== A-kinase anchor protein 1, mitochondrial (AKAP1) in Homo sapiens [Q92667] (entries 1 to 206 of 620) ==

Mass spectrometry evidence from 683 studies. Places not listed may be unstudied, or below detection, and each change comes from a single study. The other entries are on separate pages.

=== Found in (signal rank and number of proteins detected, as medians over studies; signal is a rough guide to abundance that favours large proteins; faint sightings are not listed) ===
* Huh7 xenograft tumor (Homo sapiens with Mus musculus): no. 420 of 4400 (1 study)
* MEL202 R625G-DEG cells: no. 600 of 7900 (1 study)
* K029A cells: no. 580 of 6600 (1 study)
* oocytes: no. 330 of 1900 (1 study)
* Huh7 cells (Homo sapiens with MERS coronavirus): no. 700 of 6900 (1 study)
* NCI-H929 cells: no. 830 of 8500 (1 study)
* EGI-1 cells: no. 690 of 5800 (1 study)
* cultured breast cell line: no. 760 of 6900 (1 study)
* naive pluripotent stem cells: no. 610 of 4300 (1 study)
* germinal vesicle oocytes: no. 760 of 6000 (1 study)
* MCF7 and T47D cells: no. 920 of 7400 (1 study)
* Flp-In T-REx 293 cells: no. 980 of 8300 (1 study)
* KM12L4a cells: no. 840 of 5600 (1 study)
* MCF7-TR cells: no. 440 of 1300 (1 study)
* SNU-C5 cells (Homo sapiens with Escherichia coli): no. 1200 of 9100 (1 study)
* SNU-C5 cells: no. 1200 of 8000 (1 study)
* BT-20 cells: no. 1200 of 8100 (1 study)
* LS180 cells: no. 1400 of 11000 (1 study)
* prostate cancer cells: no. 1100 of 5500 (2 studies, 160 to 2000)
* HaCaT cells (Homo sapiens with Human alphaherpesvirus 1): no. 1100 of 5800 (1 study)
* A549 cells (Homo sapiens with Simian adenovirus Y25 with Severe acute respiratory syndrome coronavirus 2): no. 1200 of 6400 (1 study)
* JJN-3 cells: no. 1400 of 8400 (1 study)
* Merkel cell carcinoma xenograft tumor (Homo sapiens with Mus musculus): no. 1600 of 11000 (1 study)
* HEK293T cells (Homo sapiens with Severe acute respiratory syndrome coronavirus 2): no. 1200 of 5200 (1 study)
* Huh7 cells: no. 1400 of 7200 (11 studies, middle half 1300 to 2600)
* SW480 and SW620 cells: no. 1000 of 3700 (1 study)
* 293T cells: no. 1400 of 7600 (1 study)
* 293T cells (Homo sapiens with Severe acute respiratory syndrome coronavirus 2): no. 1500 of 7600 (1 study)
* GP2d cells: no. 1300 of 6200 (1 study)
* NUGC-4 cells: no. 810 of 2300 (1 study)
* Huh7 cells (Homo sapiens with SARS coronavirus): no. 1400 of 6500 (1 study)
* NCM460 cells: no. 650 of 1300 (1 study)
* 2-cell embryo: no. 1400 of 6100 (1 study)
* HEK293 Flp-In cells: no. 1700 of 8400 (1 study)
* soleus muscle: no. 1300 of 4700 (2 studies, 940 to 1600)
* NALM-6 cells: no. 1700 of 8100 (1 study)
* LNCaP cells: no. 1400 of 6000 (7 studies, 1300 to 3200)
* GSC456 glioblastoma stem cells: no. 1600 of 7000 (1 study)
* N/TERT-1 keratinocytes: no. 1600 of 6900 (1 study)
* LS1034 cells: no. 1700 of 7900 (1 study)
* RMG-1 cells: no. 980 of 2500 (1 study)
* D283 Med cells: no. 1900 of 9600 (1 study)
* LNCaP AI cells: no. 1600 of 6700 (1 study)
* right atrium: no. 1400 of 5200 (2 studies, 1200 to 1700)
* KYSE-270 cells: no. 1800 of 8300 (1 study)
* WM239A cells: no. 1700 of 7200 (1 study)
* SK-N-BE(2) cells (Homo sapiens with Human alphaherpesvirus 3): no. 1500 of 5600 (1 study)
* Hep3B2.1-7 cells: no. 1700 of 6600 (1 study)
* HepG2 cells: no. 1600 of 6000 (20 studies, middle half 1200 to 2000)
* Caco-2 cells (Homo sapiens with Severe acute respiratory syndrome coronavirus 2): no. 1500 of 5100 (4 studies, 1100 to 2900)
* KM12 cells: no. 1500 of 5500 (2 studies, 1300 to 1800)
* KCNR cells: no. 2000 of 8700 (1 study)
* RPMI-8226 cells: no. 1700 of 6200 (2 studies, 1300 to 2100)
* MAST109 cells: no. 2000 of 8700 (1 study)
* HPAC cells: no. 1700 of 6100 (1 study)
* Caco-2 cells: no. 1600 of 5200 (5 studies, 1200 to 3000)
* SCC13 cells: no. 1500 of 4400 (1 study)
* epithelial cells: no. 1200 of 2900 (1 study)
* RC-K8 cells: no. 2000 of 7800 (1 study)
* 1321N1 cells: no. 2300 of 11000 (1 study)
* left atrium: no. 1700 of 5300 (1 study)
* skeletal muscle: no. 1200 of 2900 (8 studies, middle half 1000 to 1800)
* gastric cancer cell lines: no. 2000 of 7500 (1 study)
* Ramos cells: no. 1900 of 6600 (3 studies, 1200 to 2600)
* PeTa cells: no. 1400 of 3700 (1 study)
* MKN45 cells: no. 1100 of 2400 (1 study)
* TT cells: no. 2100 of 8100 (1 study)
* heart left ventricle: no. 1700 of 5500 (3 studies, 1100 to 2100)
* HAP1 cells: no. 2000 of 7100 (11 studies, middle half 1500 to 3000)
* HEK293T cells: no. 1800 of 5700 (36 studies, middle half 1400 to 2700)
* OCI-AML2 cells: no. 1700 of 5200 (2 studies, 1300 to 2200)
* Flp-In 293 cells: no. 2100 of 7700 (1 study)
* esophagus: no. 1800 of 5900 (2 studies, 1100 to 2600)
* HaCaT cells: no. 2200 of 8400 (3 studies, 1100 to 3600)
* embryonic stem cells: no. 2100 of 7200 (5 studies, 1600 to 3600)
* H441 cells: no. 2100 of 7600 (3 studies, 1500 to 2500)
* urothelial cells: no. 2100 of 7500 (1 study)
* H9 embryonic stem cells: no. 1600 of 4600 (1 study)
* 1BR3-hTERT cells: no. 2100 of 7400 (1 study)
* SK-BR-3 cells: no. 1800 of 5600 (3 studies, 1600 to 3400)
* Huh7 cells (Homo sapiens with Severe acute respiratory syndrome coronavirus 2): no. 1900 of 5900 (2 studies, 1300 to 2400)
* urothelial cells (Homo sapiens with BK polyomavirus): no. 2100 of 7500 (1 study)
* ovarian clear cell carcinoma cells: no. 1900 of 6100 (1 study)
* SNU-423 cells: no. 2000 of 6600 (1 study)
* colorectal adenoma: no. 1800 of 5200 (2 studies)
* head and neck squamous cell carcinoma tumor: no. 2400 of 9200 (1 study)
* A549 cells (Homo sapiens with Human adenovirus C serotype 5): no. 1900 of 5600 (1 study)
* SUM159PT cells: no. 2000 of 6400 (2 studies, 1200 to 2900)
* OCI-Ly1 cells: no. 2300 of 7900 (1 study)
* SK-N-BE(2)-C cells: no. 1700 of 4700 (1 study)
* SW1463 cells: no. 2400 of 8600 (1 study)
* HCT-15 cells: no. 2000 of 5900 (2 studies, 1600 to 2300)
* KBM-7 cells: no. 2200 of 7500 (1 study)
* colon goblet cells: no. 2100 of 6800 (1 study)
* lung: no. 2600 of 9800 (2 studies, 2200 to 2900)
* osteosarcoma cells: no. 2200 of 7100 (1 study)
* A673 cells: no. 2100 of 6300 (1 study)
* A549 cells (Homo sapiens with Influenza B virus): no. 1900 of 5300 (1 study)
* VL-17A cells: no. 2000 of 6100 (1 study)
* HT-1080 cells: no. 2400 of 8500 (2 studies, 1600 to 3200)
* Mast97 cells: no. 2500 of 8700 (1 study)
* 22Rv1 cells: no. 1900 of 5200 (7 studies, 1600 to 3400)
* blastocyst: no. 2000 of 5800 (1 study)
* HD-MB03 cells: no. 1800 of 4300 (2 studies, 1400 to 2100)
* left ventricle: no. 1900 of 5000 (5 studies, 1500 to 3300)
* MCF-7 cells: no. 2100 of 6100 (22 studies, middle half 1100 to 2500)
* RS4;11 cells: no. 2000 of 5800 (1 study)
* pancreatic stellate cells: no. 1700 of 4200 (1 study)
* H460 cells: no. 1900 of 4800 (2 studies, 1200 to 2500)
* hepatic progenitor cells: no. 1600 of 3400 (1 study)
* HEK293 cells: no. 2200 of 6200 (40 studies, middle half 1700 to 2500)
* RKO cells: no. 2100 of 5900 (7 studies, 1800 to 3900)
* PLB-985 cells: no. 2100 of 5900 (1 study)
* UT-7 cells: no. 2100 of 5900 (1 study)
* SU.86.86 cells: no. 2500 of 7900 (1 study)
* A549 cells (Homo sapiens with Severe acute respiratory syndrome coronavirus 2): no. 2200 of 6000 (2 studies, 1900 to 2400)
* SW1990 cells: no. 2400 of 7000 (1 study)
* prostate tumor orthograft (Homo sapiens with Mus musculus): no. 1500 of 3000 (1 study)
* NB1 cells: no. 2600 of 8300 (2 studies, 1100 to 4000)
* OCI-AML5 cells: no. 2200 of 5900 (1 study)
* THP-1 cells: no. 2200 of 6100 (10 studies, middle half 2000 to 2500)
* cultured cancer cells: no. 2600 of 8300 (1 study)
* OCI-AML3 cells: no. 2100 of 5200 (2 studies, 1600 to 2500)
* A549-hACE2 cells (Homo sapiens with Severe acute respiratory syndrome coronavirus 2): no. 2400 of 6700 (1 study)
* pancreatic cancer cells: no. 2400 of 7000 (2 studies, 2100 to 2800)
* 451Lu cells: no. 1800 of 4000 (1 study)
* CHP-212 cells: no. 1300 of 1900 (1 study)
* KG-1 cells: no. 2300 of 6000 (1 study)
* PC-3 cells: no. 2400 of 6600 (8 studies, middle half 2200 to 2700)
* T-REx-293 cells: no. 2400 of 7100 (2 studies, 1700 to 3200)
* MIA PaCa-2 cells: no. 2300 of 6100 (7 studies, 1700 to 3300)
* hepatocytes: no. 1900 of 4100 (7 studies, 1100 to 2400)
* A549-hACE2 cells: no. 2400 of 6700 (1 study)
* SKM-1 cells: no. 2300 of 6000 (1 study)
* colorectal tumor: no. 2300 of 6100 (3 studies, 1500 to 3000)
* A431 cells: no. 2700 of 8000 (2 studies, 2100 to 3200)
* tumor: no. 2400 of 6200 (1 study)
* HT-29 cells: no. 2700 of 8000 (4 studies, 2100 to 3100)
* A549-ACE2 cells (Homo sapiens with Severe acute respiratory syndrome coronavirus 2): no. 2300 of 5700 (3 studies, 2000 to 3300)
* EOL-1 cells: no. 2300 of 5900 (1 study)
* VCaP cells: no. 2400 of 6300 (2 studies, 2000 to 2800)
* MDA-MB-231 cells: no. 2300 of 5900 (17 studies, middle half 2200 to 3600)
* Kasumi-1 cells: no. 2000 of 4500 (3 studies, 2000 to 2500)
* OV231 cells: no. 2600 of 7200 (1 study)
* metastatic pancreatic ductal adenocarcinoma tumor: no. 2500 of 7000 (1 study)
* U1 cells (Homo sapiens with Human immunodeficiency virus 1): no. 2400 of 6400 (1 study)
* induced pluripotent stem cells: no. 2700 of 7700 (15 studies, middle half 2100 to 3100)
* Mono-Mac-6 cells: no. 2400 of 6000 (1 study)
* Huh-7 Lunet cells: no. 1600 of 2700 (1 study)
* colon organoids: no. 2200 of 5400 (2 studies, 2200 to 2300)
* glioblastoma cells: no. 2600 of 7200 (3 studies, 2300 to 4000)
* colon mucosa: no. 2000 of 4200 (3 studies, 1200 to 2100)
* U937 cells: no. 2300 of 5400 (6 studies, 130 to 2500)
* liver metastasis: no. 2600 of 7000 (1 study)
* KM12SM cells: no. 2500 of 6700 (1 study)
* skeletal muscle fibers: no. 1500 of 2400 (1 study)
* AsPC-1 cells: no. 2300 of 5300 (2 studies, 2100 to 2400)
* HEL92.1.7 cells: no. 2400 of 5800 (1 study)
* SK-N-BE(2) cells: no. 2500 of 6600 (2 studies, 1300 to 3700)
* cancer cell lines: no. 2600 of 6900 (2 studies, 1900 to 3300)
* PL-21 cells: no. 2400 of 5700 (1 study)
* myocardium: no. 2400 of 6000 (1 study)
* primary hepatocytes: no. 2300 of 5400 (2 studies)
* SD-1 cells: no. 2400 of 5700 (1 study)
* mammary xenograft tumor (Homo sapiens with Mus musculus): no. 2900 of 8100 (1 study)
* patient-derived tumoroids: no. 2600 of 6600 (1 study)
* renal proximal tubular epithelial cells (Homo sapiens with BK polyomavirus): no. 2800 of 7500 (1 study)
* liver: no. 2200 of 4800 (14 studies, middle half 1700 to 2700)
* HL-60 cells: no. 2400 of 5700 (3 studies, 2300 to 2900)
* interventricular septum: no. 2400 of 5400 (1 study)
* HUVEC-CS cells: no. 2500 of 5900 (1 study)
* melanoma: no. 2700 of 7300 (1 study)
* transplanted colon organoids: no. 2200 of 4700 (1 study)
* renal proximal tubular epithelial cells: no. 2800 of 7500 (1 study)
* KG-1a cells: no. 2500 of 6000 (1 study)
* subcutaneous adipose tissue: no. 1500 of 2200 (1 study)
* OVCAR-8 cells: no. 2600 of 6600 (1 study)
* MM6 cells: no. 2500 of 5900 (1 study)
* RERF-LC-KJ cells: no. 1800 of 3300 (1 study)
* LS174T cells: no. 2200 of 4700 (2 studies, 2100 to 2300)
* Burkitt lymphoma tumor: no. 2300 of 4900 (1 study)
* BE(2)-C cells: no. 2800 of 7400 (1 study)
* HFFF-TERT fibroblasts (Homo sapiens with Human betaherpesvirus 5): no. 2700 of 7000 (2 studies, 2000 to 3400)
* ML-2 cells: no. 2500 of 5800 (1 study)
* H1299 cells: no. 2800 of 7500 (2 studies, 2500 to 3200)
* enteroids: no. 2600 of 6300 (1 study)
* visceral adipose tissue: no. 1600 of 2300 (1 study)
* MKL-1 cells (Homo sapiens with Merkel cell polyomavirus): no. 2100 of 3900 (1 study)
* SK-MEL-28 cells: no. 3400 of 11000 (1 study)
* C3A cells: no. 1900 of 3400 (1 study)
* kidney tubulointerstitium: no. 2700 of 6800 (1 study)
* PSN1 cells: no. 3100 of 8900 (1 study)
* A549-ACE2 cells: no. 2500 of 5700 (3 studies, 2000 to 3400)
* MFM223 and MDA-MB-231 cells: no. 2800 of 6900 (1 study)
* A549 cells: no. 2700 of 6500 (23 studies, middle half 1900 to 3000)
* ChiPS4 cells: no. 2100 of 3900 (1 study)
* NB4 cells: no. 2600 of 6000 (1 study)
* giant cell tumor of bone cells: no. 2800 of 7000 (1 study)
* RCC4 cells: no. 2700 of 6300 (1 study)
* NCI-H660 cells: no. 3300 of 9500 (1 study)
* induced hepatocytes: no. 2600 of 5900 (1 study)
* VM-Cub-1 cells: no. 1700 of 2400 (1 study)
* NCI-H2030 cells: no. 2600 of 5600 (2 studies, 1200 to 3900)
* aortic smooth muscle cells: no. 2500 of 5300 (1 study)
* SEM cells: no. 3100 of 8100 (1 study)
* SIG-M5 cells: no. 2600 of 5800 (1 study)